Gallus gallus BASP1 Brain acid soluble protein 1 homolog

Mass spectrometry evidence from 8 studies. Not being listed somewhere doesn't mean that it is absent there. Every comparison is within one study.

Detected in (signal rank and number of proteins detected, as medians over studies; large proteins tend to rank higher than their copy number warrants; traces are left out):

- brain; #47 of 6300 (1 study)
- embryonic fibroblasts; #84 of 2300 (1 study)
- midbrain; #300 of 5800 (1 study)
- skeletal muscle; #180 of 1000 (1 study)
- bursa of Fabricius (Gallus gallus with Reticuloendotheliosis virus); #510 of 5600 (1 study)
- liver; #460 of 3300 (2 studies, 260 to 670)
- upper beak epithelium; #970 of 1500 (1 study)

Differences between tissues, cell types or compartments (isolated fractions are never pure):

- Gallus gallus embryo cells; migrasomes (collagen) vs cell body: 2x higher (n=3)